Mrps31 Small ribosomal subunit protein mS31 in Rattus norvegicus

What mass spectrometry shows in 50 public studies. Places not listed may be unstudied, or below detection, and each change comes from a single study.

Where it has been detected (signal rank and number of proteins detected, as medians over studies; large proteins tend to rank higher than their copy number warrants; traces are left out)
* R28 cells | #760 of 4200 (1 study)
* heart ventricle | #660 of 2100 (1 study)
* left ventricle | #1300 of 5400 (1 study)
* atrial cardiomyocytes | #1300 of 4400 (1 study)
* right ventricle | #1600 of 5300 (1 study)
* heart left ventricle | #1200 of 3300 (4 studies, 100 to 2200)
* left atrium | #1700 of 5600 (1 study)
* heart | #1500 of 4100 (10 studies, middle half 1200 to 2100)
* right atrium | #1800 of 5700 (1 study)
* neurointermediate lobe of pituitary | #2100 of 7400 (2 studies, 1700 to 2600)
* INS-1 cells | #1800 of 5000 (1 study)
* lateral septum | #1600 of 3800 (1 study)
* INS-1E cells | #2700 of 10000 (1 study)
* kidney tubules | #2100 of 5900 (1 study)
* INS-1 832/13 cells | #1600 of 3200 (1 study)
* kidney | #2000 of 5100 (4 studies, 1700 to 3000)
* cardiomyocytes | #1800 of 4000 (3 studies, 1400 to 2000)
* RCS cells | #1700 of 3400 (1 study)
* liver | #1700 of 3400 (6 studies, 1500 to 3200)
* frontal cortex | #2500 of 5800 (2 studies, 2400 to 2700)
* glomerulus | #2600 of 6200 (1 study)
* oligodendrocyte precursor cells | #2100 of 3400 (1 study)
* hippocampus | #3300 of 8000 (3 studies, 2600 to 5300)
* cortical neurons | #2500 of 4700 (1 study)
* spinal cord | #3100 of 6200 (3 studies, 2200 to 3800)
* NR8383 cells | #3200 of 6000 (1 study)
* cerebellar white matter | #3100 of 4900 (1 study)
* bone marrow mesenchymal stromal cells | #3900 of 7300 (1 study)
* cerebellum molecular layer | #3300 of 5100 (1 study)

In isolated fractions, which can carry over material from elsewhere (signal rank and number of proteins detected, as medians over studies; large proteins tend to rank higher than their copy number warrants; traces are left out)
* INS-1E cells, membranes | #1300 of 9300 (1 study)
* right ventricle, mitochondria | #700 of 2500 (1 study)
* frontal cortex, synaptosomes | #1700 of 6700 (1 study)

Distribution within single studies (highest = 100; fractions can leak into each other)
* fractions of INS-1E cells: membranes 100, whole 41, nucleus 35

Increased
* ZSF1 obese HFpEF vs WKY control [liver of rats]: 1.6× (n=5)

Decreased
* morphine (10 mg/kg daily, 10 days) vs saline control [liver microsomal fraction of adult male Wistar rats]: 1.9× (n=3)
* Tbx18 transduction vs GFP transduction [neonatal rat ventricular myocytes in culture]: 1.4× (n=5)

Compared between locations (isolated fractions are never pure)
* cardiac fibroblasts vs cardiomyocytes [Rattus norvegicus]: quantified only in cardiomyocytes (n=3)
* membrane fraction vs total lysate [Rattus norvegicus INS-1E cells]: 2× higher (n=3)
* left atrium vs left ventricle [heart tissue of rats]: 1.6× lower (n=3)